## PKM Pyruvate kinase PKM, Oryctolagus cuniculus

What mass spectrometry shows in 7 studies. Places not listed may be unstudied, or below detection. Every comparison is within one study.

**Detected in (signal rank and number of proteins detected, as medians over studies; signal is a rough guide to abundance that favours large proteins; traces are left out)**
adipose-derived mesenchymal stem cells; #6 of 1800 (1 study)
heart left ventricle; #36 of 4300 (1 study)
seminal plasma; #180 of 390 (1 study)
liver; #670 of 1100 (1 study)
liver (Oryctolagus cuniculus with Rabbit haemorrhagic disease virus); #770 of 1200 (1 study)

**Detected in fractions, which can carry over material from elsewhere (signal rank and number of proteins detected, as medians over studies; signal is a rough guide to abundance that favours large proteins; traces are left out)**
brain, extracellular vesicles; #9 of 1600 (1 study)

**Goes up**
serum of New Zealand rabbits depleted of albumin and IgG; 6 weeks after Schistosoma japonicum infection vs before infection: 2.3x (n=3, technical repeats)
liver of New Zealand white rabbits; RHDV infection (32 h) vs uninfected: 1.6x (n=3)